== Zea mays LOC100501512 (Histone H2A) ==

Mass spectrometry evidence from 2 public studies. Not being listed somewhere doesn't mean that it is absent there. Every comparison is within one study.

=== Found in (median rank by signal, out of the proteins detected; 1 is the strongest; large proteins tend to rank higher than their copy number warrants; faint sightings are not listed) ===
- embryo [no. 430 of 1700 (1 study)]
- callus [no. 470 of 1100 (1 study)]

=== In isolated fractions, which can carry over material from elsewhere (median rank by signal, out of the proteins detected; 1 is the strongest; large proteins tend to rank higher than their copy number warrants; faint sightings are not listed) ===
- leaf, depleted of abundant proteins [no. 480 of 2100 (1 study)]

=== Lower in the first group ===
- callus induced from immature embryo (one month) vs immature embryo [callus induced in culture from immature zygotic embryos of maize Tuxpeño VS-535 vs immature zygotic embryos of maize Tuxpeño VS-535]: quantified only in Immature embryo (n=3)